== Androgen-binding protein (Apbh), Rattus norvegicus ==

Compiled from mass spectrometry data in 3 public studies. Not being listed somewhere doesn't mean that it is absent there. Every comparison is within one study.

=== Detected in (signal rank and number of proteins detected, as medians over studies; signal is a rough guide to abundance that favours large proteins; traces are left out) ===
• intestinal fluid: #200 of 480 (1 study)
• saliva: #190 of 360 (1 study)
• neurointermediate lobe of pituitary: #4500 of 6800 (1 study)